TMEM167B (Protein kish-B) in Gallus gallus

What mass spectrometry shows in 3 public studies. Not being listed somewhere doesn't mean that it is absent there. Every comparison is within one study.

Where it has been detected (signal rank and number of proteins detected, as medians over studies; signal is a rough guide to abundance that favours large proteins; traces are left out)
- chondrogenic micromass culture  rank 1800 of 5900 (1 study)
- brain  rank 3500 of 6300 (1 study)

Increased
- day 6 vs day 1 of chondrogenic culture, in chondrogenic micromass cultures from chicken embryonic limb bud chondroprogenitor cells: 1.6x (n=3)

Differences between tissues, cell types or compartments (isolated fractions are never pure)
- migrasomes (collagen) vs cell body, in Gallus gallus embryo cells: 3.6x higher (n=3)